A0ABI7Y3E9 (Peptidyl-prolyl cis-trans isomerase) in Felis catus

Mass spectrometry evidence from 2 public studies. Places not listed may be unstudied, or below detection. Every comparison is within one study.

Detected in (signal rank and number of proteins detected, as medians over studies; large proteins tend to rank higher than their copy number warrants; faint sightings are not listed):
* brain | rank 25 of 1300 (1 study)
* renal medulla | rank 170 of 2400 (1 study)
* renal cortex | rank 180 of 2600 (1 study)